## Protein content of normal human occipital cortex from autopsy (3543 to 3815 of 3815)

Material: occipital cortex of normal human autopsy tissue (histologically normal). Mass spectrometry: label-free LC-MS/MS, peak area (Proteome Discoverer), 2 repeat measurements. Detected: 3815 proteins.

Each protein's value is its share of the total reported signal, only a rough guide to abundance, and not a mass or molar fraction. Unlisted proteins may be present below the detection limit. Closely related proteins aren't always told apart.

3543. LSM8 – U6 snRNA-associated Sm-like protein LSm8; 2.1 ppm, seen in 1 of 2
3544. SUPV3L1 – ATP-dependent RNA helicase SUPV3L1, mitochondrial; 2.1 ppm, seen in 1 of 2
3545. RABGEF1 – Rab5 GDP/GTP exchange factor; 2.1 ppm, seen in 1 of 2
3546. PUDP – Pseudouridine-5'-phosphatase; 2.1 ppm, seen in 1 of 2
3547. TECPR1 – Tectonin beta-propeller repeat-containing protein 1; 2.1 ppm, seen in 1 of 2
3548. CORO2A – Coronin-2A; 2.1 ppm, seen in 1 of 2
3549. TIMM21 – Mitochondrial import inner membrane translocase subunit Tim21; 2.1 ppm, seen in 1 of 2
3550. CDC73 – Parafibromin; 2.1 ppm, seen in 1 of 2
3551. LACTB – Serine beta-lactamase-like protein LACTB, mitochondrial; 2.1 ppm, seen in 1 of 2
3552. KIDINS220 – Kinase D-interacting substrate of 220 kDa; 2.1 ppm, seen in 1 of 2
3553. HECTD1 – E3 ubiquitin-protein ligase HECTD1; 2.1 ppm, seen in 1 of 2
3554. KCNB1 – Potassium voltage-gated channel subfamily B member 1; 2 ppm, seen in 1 of 2
3555. CTNNA3 – Catenin alpha-3; 2 ppm, seen in 1 of 2
3556. GGACT – Gamma-glutamylaminecyclotransferase; 2 ppm, seen in 1 of 2
3557. PIK3R2 – Phosphatidylinositol 3-kinase regulatory subunit beta; 2 ppm, seen in 1 of 2
3558. MTMR10 – Myotubularin-related protein 10; 2 ppm
3559. PLEKHA2 – Pleckstrin homology domain-containing family A member 2; 2 ppm, seen in 1 of 2
3560. DAAM1 – Disheveled-associated activator of morphogenesis 1; 2 ppm, seen in 1 of 2
3561. FKBP15 – FK506-binding protein 15; 2 ppm, seen in 1 of 2
3562. EIF1AX – Eukaryotic translation initiation factor 1A, X-chromosomal; 2 ppm, seen in 1 of 2
3563. EIF1AY – Eukaryotic translation initiation factor 1A, Y-chromosomal; 2 ppm, seen in 1 of 2
3564. SUPT6H – Transcription elongation factor SPT6; 2 ppm, seen in 1 of 2
3565. CYLD – Ubiquitin carboxyl-terminal hydrolase CYLD; 2 ppm, seen in 1 of 2
3566. SEC23IP – SEC23-interacting protein; 2 ppm, seen in 1 of 2
3567. CDC5L – Cell division cycle 5-like protein; 2 ppm, seen in 1 of 2
3568. UGT8 – 2-hydroxyacylsphingosine 1-beta-galactosyltransferase; 2 ppm, seen in 1 of 2
3569. UBE3C – Ubiquitin-protein ligase E3C; 2 ppm, seen in 1 of 2
3570. EIF3D – Eukaryotic translation initiation factor 3 subunit D; 2 ppm, seen in 1 of 2
3571. PLCB4 – 1-phosphatidylinositol 4,5-bisphosphate phosphodiesterase beta-4; 2 ppm, seen in 1 of 2
3572. CFAP43 – Cilia- and flagella-associated protein 43; 1.9 ppm, seen in 1 of 2
3573. DENND10 – DENN domain-containing protein 10; 1.9 ppm, seen in 1 of 2
3574. WASHC3 – WASH complex subunit 3; 1.9 ppm, seen in 1 of 2
3575. MBD3 – Methyl-CpG-binding domain protein 3; 1.9 ppm, seen in 1 of 2
3576. BMERB1 – bMERB domain-containing protein 1; 1.9 ppm, seen in 1 of 2
3577. CSTF2 – Cleavage stimulation factor subunit 2; 1.9 ppm
3578. BCAR1 – Breast cancer anti-estrogen resistance protein 1; 1.9 ppm, seen in 1 of 2
3579. CD38 – ADP-ribosyl cyclase/cyclic ADP-ribose hydrolase 1; 1.9 ppm, seen in 1 of 2
3580. CNDP1 – Beta-Ala-His dipeptidase; 1.9 ppm, seen in 1 of 2
3581. NMT2 – Glycylpeptide N-tetradecanoyltransferase 2; 1.9 ppm, seen in 1 of 2
3582. DCTN5 – Dynactin subunit 5; 1.9 ppm, seen in 1 of 2
3583. PCYOX1L – Prenylcysteine oxidase 1-like; 1.9 ppm, seen in 1 of 2
3584. RASA1 – Ras GTPase-activating protein 1; 1.9 ppm, seen in 1 of 2
3585. RBM17 – Splicing factor 45; 1.9 ppm, seen in 1 of 2
3586. PRC1 – Protein regulator of cytokinesis 1; 1.9 ppm, seen in 1 of 2
3587. SNRPD1 – Small nuclear ribonucleoprotein Sm D1; 1.9 ppm, seen in 1 of 2
3588. PSMG3 – Proteasome assembly chaperone 3; 1.9 ppm, seen in 1 of 2
3589. MRPS23 – Small ribosomal subunit protein mS23; 1.9 ppm, seen in 1 of 2
3590. NHEJ1 – Non-homologous end-joining factor 1; 1.9 ppm
3591. CNST – Consortin; 1.9 ppm, seen in 1 of 2
3592. CSK – Tyrosine-protein kinase CSK; 1.9 ppm, seen in 1 of 2
3593. LNPEP – Leucyl-cystinyl aminopeptidase; 1.9 ppm, seen in 1 of 2
3594. SCO2 – Protein SCO2 homolog, mitochondrial; 1.8 ppm, seen in 1 of 2
3595. CLCN6 – H(+)/Cl(-) exchange transporter 6; 1.8 ppm
3596. ASPHD2 – Aspartate beta-hydroxylase domain-containing protein 2; 1.8 ppm, seen in 1 of 2
3597. FLAD1 – FAD synthase; 1.8 ppm, seen in 1 of 2
3598. CHM – Rab proteins geranylgeranyltransferase component A 1; 1.8 ppm, seen in 1 of 2
3599. TPRKB – EKC/KEOPS complex subunit TPRKB; 1.8 ppm
3600. HHATL – Protein-cysteine N-palmitoyltransferase HHAT-like protein; 1.8 ppm, seen in 1 of 2
3601. MEGF9 – Multiple epidermal growth factor-like domains protein 9; 1.8 ppm, seen in 1 of 2
3602. PHAX – Phosphorylated adapter RNA export protein; 1.8 ppm, seen in 1 of 2
3603. TRPV5 – Transient receptor potential cation channel subfamily V member 5; 1.8 ppm, seen in 1 of 2
3604. GAK – Cyclin-G-associated kinase; 1.8 ppm, seen in 1 of 2
3605. PISD – Phosphatidylserine decarboxylase proenzyme, mitochondrial; 1.8 ppm, seen in 1 of 2
3606. GRID1 – Glutamate receptor ionotropic, delta-1; 1.8 ppm, seen in 1 of 2
3607. TRAPPC6B – Trafficking protein particle complex subunit 6B; 1.8 ppm, seen in 1 of 2
3608. NTMT1 – N-terminal Xaa-Pro-Lys N-methyltransferase 1; 1.8 ppm, seen in 1 of 2
3609. EPB41L5 – Band 4.1-like protein 5; 1.7 ppm, seen in 1 of 2
3610. ADAM11 – Disintegrin and metalloproteinase domain-containing protein 11; 1.7 ppm, seen in 1 of 2
3611. ARMC8 – Armadillo repeat-containing protein 8; 1.7 ppm, seen in 1 of 2
3612. FAM171A1 – Protein FAM171A1; 1.7 ppm, seen in 1 of 2
3613. SRSF4 – Serine/arginine-rich splicing factor 4; 1.7 ppm, seen in 1 of 2
3614. SRSF6 – Serine/arginine-rich splicing factor 6; 1.7 ppm, seen in 1 of 2
3615. STK38 – Serine/threonine-protein kinase 38; 1.7 ppm, seen in 1 of 2
3616. RFK – Riboflavin kinase; 1.7 ppm, seen in 1 of 2
3617. TRMT10C – tRNA methyltransferase 10 homolog C; 1.7 ppm, seen in 1 of 2
3618. GET4 – Golgi to ER traffic protein 4 homolog; 1.7 ppm, seen in 1 of 2
3619. CLINT1 – Clathrin interactor 1; 1.7 ppm, seen in 1 of 2
3620. JMJD6 – Bifunctional arginine demethylase and lysyl-hydroxylase JMJD6; 1.7 ppm, seen in 1 of 2
3621. MRPL17 – Large ribosomal subunit protein bL17m; 1.7 ppm, seen in 1 of 2
3622. ASPA – Aspartoacylase; 1.7 ppm, seen in 1 of 2
3623. ISLR – Immunoglobulin superfamily containing leucine-rich repeat protein; 1.7 ppm, seen in 1 of 2
3624. SEC16A – Protein transport protein Sec16A; 1.7 ppm, seen in 1 of 2
3625. DDX19B – ATP-dependent RNA helicase DDX19B; 1.7 ppm, seen in 1 of 2
3626. DDX19A – ATP-dependent RNA helicase DDX19A; 1.7 ppm, seen in 1 of 2
3627. ANKRD44 – Serine/threonine-protein phosphatase 6 regulatory ankyrin repeat subunit B; 1.7 ppm, seen in 1 of 2
3628. EIF4E2 – Eukaryotic translation initiation factor 4E type 2; 1.7 ppm, seen in 1 of 2
3629. DGKZ – Diacylglycerol kinase zeta; 1.6 ppm, seen in 1 of 2
3630. GRIP1 – Glutamate receptor-interacting protein 1; 1.6 ppm, seen in 1 of 2
3631. PPIH – Peptidyl-prolyl cis-trans isomerase H; 1.6 ppm, seen in 1 of 2
3632. ASNS – Asparagine synthetase [glutamine-hydrolyzing]; 1.6 ppm, seen in 1 of 2
3633. SIK3 – Serine/threonine-protein kinase SIK3; 1.6 ppm, seen in 1 of 2
3634. BRINP1 – BMP/retinoic acid-inducible neural-specific protein 1; 1.6 ppm, seen in 1 of 2
3635. ARHGAP17 – Rho GTPase-activating protein 17; 1.6 ppm, seen in 1 of 2
3636. PCYT1A – Choline-phosphate cytidylyltransferase A; 1.6 ppm, seen in 1 of 2
3637. CBX1 – Chromobox protein homolog 1; 1.6 ppm, seen in 1 of 2
3638. PUS1 – Pseudouridylate synthase 1 homolog; 1.6 ppm, seen in 1 of 2
3639. DNAH2 – Dynein axonemal heavy chain 2; 1.6 ppm, seen in 1 of 2
3640. POLD2 – DNA polymerase delta subunit 2; 1.6 ppm, seen in 1 of 2
3641. LDHD – Probable D-lactate dehydrogenase, mitochondrial; 1.6 ppm, seen in 1 of 2
3642. U2SURP – U2 snRNP-associated SURP motif-containing protein; 1.6 ppm, seen in 1 of 2
3643. ARHGAP32 – Rho GTPase-activating protein 32; 1.6 ppm
3644. LMTK3 – Serine/threonine-protein kinase LMTK3; 1.6 ppm, seen in 1 of 2
3645. MRPL50 – Large ribosomal subunit protein mL50; 1.6 ppm, seen in 1 of 2
3646. CARTPT – Cocaine- and amphetamine-regulated transcript protein; 1.6 ppm
3647. RP2 – Protein XRP2; 1.6 ppm, seen in 1 of 2
3648. SCFD2 – Sec1 family domain-containing protein 2; 1.6 ppm, seen in 1 of 2
3649. NELFCD – Negative elongation factor C/D; 1.6 ppm, seen in 1 of 2
3650. MYO9A – Unconventional myosin-IXa; 1.5 ppm, seen in 1 of 2
3651. LMAN1 – Protein ERGIC-53; 1.5 ppm, seen in 1 of 2
3652. THOC2 – THO complex subunit 2; 1.5 ppm, seen in 1 of 2
3653. ARVCF – Splicing regulator ARVCF; 1.5 ppm, seen in 1 of 2
3654. S1PR1 – Sphingosine 1-phosphate receptor 1; 1.5 ppm, seen in 1 of 2
3655. HERC1 – Probable E3 ubiquitin-protein ligase HERC1; 1.5 ppm, seen in 1 of 2
3656. ABHD14B – Putative protein-lysine deacylase ABHD14B; 1.5 ppm
3657. SERPINB8 – Serpin B8; 1.5 ppm, seen in 1 of 2
3658. CAMSAP1 – Calmodulin-regulated spectrin-associated protein 1; 1.5 ppm, seen in 1 of 2
3659. TRHDE – Thyrotropin-releasing hormone-degrading ectoenzyme; 1.5 ppm, seen in 1 of 2
3660. RAD50 – DNA repair protein RAD50; 1.5 ppm
3661. STT3B – Dolichyl-diphosphooligosaccharide--protein glycosyltransferase subunit STT3B; 1.5 ppm, seen in 1 of 2
3662. NDUFAF8 – NADH dehydrogenase [ubiquinone] 1 alpha subcomplex assembly factor 8; 1.5 ppm, seen in 1 of 2
3663. CLIC5 – Chloride intracellular channel protein 5; 1.5 ppm, seen in 1 of 2
3664. CLIC6 – Chloride intracellular channel protein 6; 1.5 ppm, seen in 1 of 2
3665. CSNK1G3 – Casein kinase I isoform gamma-3; 1.5 ppm, seen in 1 of 2
3666. SERPINB6 – Serpin B6; 1.5 ppm, seen in 1 of 2
3667. AASS – Alpha-aminoadipic semialdehyde synthase, mitochondrial; 1.4 ppm, seen in 1 of 2
3668. SACS – Sacsin; 1.4 ppm, seen in 1 of 2
3669. TRIM46 – Tripartite motif-containing protein 46; 1.4 ppm, seen in 1 of 2
3670. EIF2B1 – Translation initiation factor eIF2B subunit alpha; 1.4 ppm, seen in 1 of 2
3671. LRRC8B – Volume-regulated anion channel subunit LRRC8B; 1.4 ppm, seen in 1 of 2
3672. PRKCZ – Protein kinase C zeta type; 1.4 ppm, seen in 1 of 2
3673. PDE3B – cGMP-inhibited 3',5'-cyclic phosphodiesterase 3B; 1.4 ppm, seen in 1 of 2
3674. C9orf72 – Guanine nucleotide exchange factor C9orf72; 1.4 ppm, seen in 1 of 2
3675. LTN1 – E3 ubiquitin-protein ligase listerin; 1.4 ppm, seen in 1 of 2
3676. COA7 – Cytochrome c oxidase assembly factor 7; 1.4 ppm, seen in 1 of 2
3677. BRK1 – Protein BRICK1; 1.4 ppm, seen in 1 of 2
3678. FBXL18 – F-box/LRR-repeat protein 18; 1.4 ppm, seen in 1 of 2
3679. CNTNAP4 – Contactin-associated protein-like 4; 1.4 ppm, seen in 1 of 2
3680. NLRX1 – NLR family member X1; 1.4 ppm, seen in 1 of 2
3681. EPHB6 – Ephrin type-B receptor 6; 1.3 ppm, seen in 1 of 2
3682. MYO1F – Unconventional myosin-If; 1.3 ppm
3683. MX1 – Interferon-induced GTP-binding protein Mx1; 1.3 ppm, seen in 1 of 2
3684. GGPS1 – Geranylgeranyl pyrophosphate synthase; 1.3 ppm
3685. GOLPH3 – Golgi phosphoprotein 3; 1.3 ppm
3686. SELENOW – Selenoprotein W; 1.3 ppm, seen in 1 of 2
3687. AGPAT1 – 1-acyl-sn-glycerol-3-phosphate acyltransferase alpha; 1.3 ppm, seen in 1 of 2
3688. PPID – Peptidyl-prolyl cis-trans isomerase D; 1.3 ppm, seen in 1 of 2
3689. TMED5 – Transmembrane emp24 domain-containing protein 5; 1.3 ppm, seen in 1 of 2
3690. TOR1AIP1 – Torsin-1A-interacting protein 1; 1.3 ppm, seen in 1 of 2
3691. GOLT1B – Vesicle transport protein GOT1B; 1.3 ppm
3692. BUD31 – Protein BUD31 homolog; 1.3 ppm, seen in 1 of 2
3693. MRTFB – Myocardin-related transcription factor B; 1.3 ppm, seen in 1 of 2
3694. ADCY2 – Adenylate cyclase type 2; 1.3 ppm
3695. ELMO2 – Engulfment and cell motility protein 2; 1.3 ppm, seen in 1 of 2
3696. CD46 – Membrane cofactor protein; 1.3 ppm, seen in 1 of 2
3697. ULK3 – Serine/threonine-protein kinase ULK3; 1.3 ppm, seen in 1 of 2
3698. NCK1 – SH2/SH3 adapter protein NCK1; 1.3 ppm, seen in 1 of 2
3699. NUP160 – Nuclear pore complex protein Nup160; 1.3 ppm, seen in 1 of 2
3700. TBC1D1 – TBC1 domain family member 1; 1.3 ppm, seen in 1 of 2
3701. MARS2 – Methionine--tRNA ligase, mitochondrial; 1.2 ppm, seen in 1 of 2
3702. IGSF9B – Protein turtle homolog B; 1.2 ppm, seen in 1 of 2
3703. NIBAN2 – Protein Niban 2; 1.2 ppm, seen in 1 of 2
3704. ADCY9 – Adenylate cyclase type 9; 1.2 ppm, seen in 1 of 2
3705. LRRC1 – Leucine-rich repeat-containing protein 1; 1.2 ppm, seen in 1 of 2
3706. DNAJA3 – DnaJ homolog subfamily A member 3, mitochondrial; 1.2 ppm, seen in 1 of 2
3707. VMA22 – Vacuolar ATPase assembly protein VMA22; 1.2 ppm, seen in 1 of 2
3708. TNFAIP8L3 – Tumor necrosis factor alpha-induced protein 8-like protein 3; 1.2 ppm, seen in 1 of 2
3709. CIB1 – Calcium and integrin-binding protein 1; 1.2 ppm, seen in 1 of 2
3710. ZBTB20 – Zinc finger and BTB domain-containing protein 20; 1.2 ppm, seen in 1 of 2
3711. SRSF10 – Serine/arginine-rich splicing factor 10; 1.2 ppm, seen in 1 of 2
3712. STON2 – Stonin-2; 1.2 ppm, seen in 1 of 2
3713. NGEF – Ephexin-1; 1.2 ppm, seen in 1 of 2
3714. ILK – Scaffold protein ILK; 1.2 ppm, seen in 1 of 2
3715. MGRN1 – E3 ubiquitin-protein ligase MGRN1; 1.2 ppm, seen in 1 of 2
3716. SYBU – Syntabulin; 1.2 ppm
3717. MNDA – Myeloid cell nuclear differentiation antigen; 1.2 ppm, seen in 1 of 2
3718. GOLGB1 – Golgin subfamily B member 1; 1.2 ppm, seen in 1 of 2
3719. PIP5K1A – Phosphatidylinositol 4-phosphate 5-kinase type-1 alpha; 1.2 ppm, seen in 1 of 2
3720. PPP1R37 – Protein phosphatase 1 regulatory subunit 37; 1.2 ppm, seen in 1 of 2
3721. IRF2BPL – Probable E3 ubiquitin-protein ligase IRF2BPL; 1.2 ppm, seen in 1 of 2
3722. MRPL1 – Large ribosomal subunit protein uL1m; 1.2 ppm, seen in 1 of 2
3723. TAOK2 – Serine/threonine-protein kinase TAO2; 1.1 ppm, seen in 1 of 2
3724. RTL8C – Retrotransposon Gag-like protein 8C; 1.1 ppm, seen in 1 of 2
3725. TOMM34 – Mitochondrial import receptor subunit TOM34; 1.1 ppm, seen in 1 of 2
3726. STK3 – Serine/threonine-protein kinase 3; 1.1 ppm, seen in 1 of 2
3727. NUP133 – Nuclear pore complex protein Nup133; 1.1 ppm, seen in 1 of 2
3728. REEP2 – Receptor expression-enhancing protein 2; 1.1 ppm, seen in 1 of 2
3729. MMAA – Methylmalonic aciduria type A protein, mitochondrial; 1.1 ppm, seen in 1 of 2
3730. ADSL – Adenylosuccinate lyase; 1.1 ppm, seen in 1 of 2
3731. DUSP9 – Dual specificity protein phosphatase 9; 1.1 ppm, seen in 1 of 2
3732. NOLC1 – Nucleolar and coiled-body phosphoprotein 1; 1.1 ppm, seen in 1 of 2
3733. CGNL1 – Cingulin-like protein 1; 1.1 ppm, seen in 1 of 2
3734. PRKAG1 – 5'-AMP-activated protein kinase subunit gamma-1; 1.1 ppm
3735. PYCR3 – Pyrroline-5-carboxylate reductase 3; 1.1 ppm, seen in 1 of 2
3736. FAM136A – Protein FAM136A; 1.1 ppm, seen in 1 of 2
3737. ABRAXAS2 – BRISC complex subunit Abraxas 2; 1.1 ppm, seen in 1 of 2
3738. ZYG11B – Protein zyg-11 homolog B; 1.1 ppm, seen in 1 of 2
3739. MDK – Midkine; 1.1 ppm, seen in 1 of 2
3740. POLR2I – DNA-directed RNA polymerase II subunit RPB9; 1.1 ppm, seen in 1 of 2
3741. RIT2 – GTP-binding protein Rit2; 1.1 ppm, seen in 1 of 2
3742. PARP4 – Protein mono-ADP-ribosyltransferase PARP4; 1 ppm, seen in 1 of 2
3743. POLR2C – DNA-directed RNA polymerase II subunit RPB3; 1 ppm, seen in 1 of 2
3744. TTPAL – Alpha-tocopherol transfer protein-like; 1 ppm, seen in 1 of 2
3745. DHX16 – Pre-mRNA-splicing factor ATP-dependent RNA helicase DHX16; 1 ppm, seen in 1 of 2
3746. ABLIM3 – Actin-binding LIM protein 3; 1 ppm, seen in 1 of 2
3747. MRPS27 – Small ribosomal subunit protein mS27; 1 ppm, seen in 1 of 2
3748. ANKRD62 – Ankyrin repeat domain-containing protein 62; 1 ppm, seen in 1 of 2
3749. EXOC6 – Exocyst complex component 6; 1 ppm, seen in 1 of 2
3750. ETFRF1 – Electron transfer flavoprotein regulatory factor 1; 0.99 ppm, seen in 1 of 2
3751. RPRD1A – Regulation of nuclear pre-mRNA domain-containing protein 1A; 0.98 ppm, seen in 1 of 2
3752. FAF2 – FAS-associated factor 2; 0.97 ppm
3753. CACNA1A – Voltage-dependent P/Q-type calcium channel subunit alpha-1A; 0.96 ppm, seen in 1 of 2
3754. PAXX – Protein PAXX; 0.95 ppm, seen in 1 of 2
3755. PSMG1 – Proteasome assembly chaperone 1; 0.95 ppm, seen in 1 of 2
3756. CNOT10 – CCR4-NOT transcription complex subunit 10; 0.95 ppm, seen in 1 of 2
3757. CHD4 – Chromodomain-helicase-DNA-binding protein 4; 0.91 ppm, seen in 1 of 2
3758. SMPD3 – Sphingomyelin phosphodiesterase 3; 0.91 ppm, seen in 1 of 2
3759. CABLES2 – CDK5 and ABL1 enzyme substrate 2; 0.91 ppm, seen in 1 of 2
3760. CCDC22 – Coiled-coil domain-containing protein 22; 0.89 ppm, seen in 1 of 2
3761. HTR2A – 5-hydroxytryptamine receptor 2A; 0.88 ppm, seen in 1 of 2
3762. VPS39 – Vam6/Vps39-like protein; 0.88 ppm, seen in 1 of 2
3763. KIAA1958 – Uncharacterized protein KIAA1958; 0.88 ppm, seen in 1 of 2
3764. RWDD1 – RWD domain-containing protein 1; 0.86 ppm, seen in 1 of 2
3765. CIAO1 – Probable cytosolic iron-sulfur protein assembly protein CIAO1; 0.86 ppm, seen in 1 of 2
3766. AGTPBP1 – Cytosolic carboxypeptidase 1; 0.85 ppm, seen in 1 of 2
3767. RBM8A – RNA-binding protein 8A; 0.82 ppm, seen in 1 of 2
3768. TTYH3 – Protein tweety homolog 3; 0.82 ppm
3769. HERC2 – E3 ubiquitin-protein ligase HERC2; 0.81 ppm, seen in 1 of 2
3770. TSGA10 – Testis-specific gene 10 protein; 0.8 ppm, seen in 1 of 2
3771. TSPAN14 – Tetraspanin-14; 0.77 ppm, seen in 1 of 2
3772. GDPGP1 – GDP-D-glucose phosphorylase 1; 0.77 ppm, seen in 1 of 2
3773. TBCK – TBC domain-containing protein kinase-like protein; 0.76 ppm, seen in 1 of 2
3774. VGF – Neurosecretory protein VGF; 0.76 ppm, seen in 1 of 2
3775. DOP1B – Protein DOP1B; 0.75 ppm
3776. NEDD4 – E3 ubiquitin-protein ligase NEDD4; 0.74 ppm, seen in 1 of 2
3777. NEDD4L – E3 ubiquitin-protein ligase NEDD4-like; 0.74 ppm, seen in 1 of 2
3778. ADARB1 – Double-stranded RNA-specific editase 1; 0.72 ppm, seen in 1 of 2
3779. UNC93B1 – Protein unc-93 homolog B1; 0.7 ppm, seen in 1 of 2
3780. MROH7 – Maestro heat-like repeat-containing protein family member 7; 0.7 ppm, seen in 1 of 2
3781. SCIN – Scinderin; 0.69 ppm, seen in 1 of 2
3782. SMARCA1 – SWI/SNF-related matrix-associated actin-dependent regulator of chromatin subfamily A member 1; 0.67 ppm, seen in 1 of 2
3783. SMARCA5 – SWI/SNF-related matrix-associated actin-dependent regulator of chromatin subfamily A member 5; 0.67 ppm, seen in 1 of 2
3784. PRPF6 – Pre-mRNA-processing factor 6; 0.66 ppm, seen in 1 of 2
3785. COLGALT1 – Procollagen galactosyltransferase 1; 0.66 ppm, seen in 1 of 2
3786. SH3PXD2A – SH3 and PX domain-containing protein 2A; 0.66 ppm, seen in 1 of 2
3787. SH3PXD2B – SH3 and PX domain-containing protein 2B; 0.66 ppm, seen in 1 of 2
3788. SLC35A4 – SLC35A4 upstream open reading frame protein; 0.65 ppm, seen in 1 of 2
3789. RBBP5 – Retinoblastoma-binding protein 5; 0.64 ppm, seen in 1 of 2
3790. PNPLA8 – Calcium-independent phospholipase A2-gamma; 0.6 ppm, seen in 1 of 2
3791. SNX32 – Sorting nexin-32; 0.58 ppm, seen in 1 of 2
3792. SPNS1 – Protein spinster homolog 1; 0.58 ppm, seen in 1 of 2
3793. CLPTM1L – Lipid scramblase CLPTM1L; 0.57 ppm, seen in 1 of 2
3794. INPP5D – Phosphatidylinositol 3,4,5-trisphosphate 5-phosphatase 1; 0.56 ppm, seen in 1 of 2
3795. CDIPT – CDP-diacylglycerol--inositol 3-phosphatidyltransferase; 0.56 ppm, seen in 1 of 2
3796. SMCHD1 – Structural maintenance of chromosomes flexible hinge domain-containing protein 1; 0.54 ppm, seen in 1 of 2
3797. UBASH3B – Ubiquitin-associated and SH3 domain-containing protein B; 0.51 ppm, seen in 1 of 2
3798. CPSF3 – Cleavage and polyadenylation specificity factor subunit 3; 0.51 ppm, seen in 1 of 2
3799. LRPAP1 – Alpha-2-macroglobulin receptor-associated protein; 0.5 ppm, seen in 1 of 2
3800. MTREX – Exosome RNA helicase MTR4; 0.5 ppm
3801. NELFB – Negative elongation factor B; 0.48 ppm, seen in 1 of 2
3802. COG1 – Conserved oligomeric Golgi complex subunit 1; 0.46 ppm, seen in 1 of 2
3803. TRMT11 – tRNA (guanine(10)-N(2))-methyltransferase TRMT11; 0.4 ppm, seen in 1 of 2
3804. AGFG2 – Arf-GAP domain and FG repeat-containing protein 2; 0.38 ppm, seen in 1 of 2
3805. CALCOCO1 – Calcium-binding and coiled-coil domain-containing protein 1; 0.36 ppm, seen in 1 of 2
3806. PALS1 – Protein PALS1; 0.35 ppm, seen in 1 of 2
3807. SLC9A6 – Sodium/hydrogen exchanger 6; 0.3 ppm, seen in 1 of 2
3808. YLPM1 – YLP motif-containing protein 1; 0.3 ppm, seen in 1 of 2
3809. PRPF31 – U4/U6 small nuclear ribonucleoprotein Prp31; 0.3 ppm, seen in 1 of 2
3810. CNTN4 – Contactin-4; 0.29 ppm, seen in 1 of 2
3811. PIK3C2A – Phosphatidylinositol 4-phosphate 3-kinase C2 domain-containing subunit alpha; 0.27 ppm, seen in 1 of 2
3812. TEX2 – Testis-expressed protein 2; 0.24 ppm, seen in 1 of 2
3813. SPEG – Striated muscle preferentially expressed protein kinase; 0.2 ppm, seen in 1 of 2
3814. HEATR5A – HEAT repeat-containing protein 5A; 0.19 ppm, seen in 1 of 2
3815. RIN1 – Ras and Rab interactor 1; 0.19 ppm, seen in 1 of 2